Methanococcus maripaludis fwdF, Tungsten containing formylmethanofuran dehydrogenase, subunit F

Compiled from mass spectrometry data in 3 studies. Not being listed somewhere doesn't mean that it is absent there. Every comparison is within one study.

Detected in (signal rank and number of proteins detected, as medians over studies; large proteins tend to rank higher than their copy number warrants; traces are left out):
  cultured cells [#120 of 730 (3 studies, 93 to 150)]
  cultured cells (Methanococcus maripaludis with Desulfovibrio vulgaris) [#280 of 3000 (1 study)]

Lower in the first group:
  syntrophic coculture of Methanococcus maripaludis and Desulfovibrio vulgaris; HR2 coculture sample 300 vs ancestral coculture: 1.5-fold (n=5)
  syntrophic coculture of Methanococcus maripaludis and Desulfovibrio vulgaris; HR2 coculture sample 1000 vs ancestral coculture: 2-fold (n=5)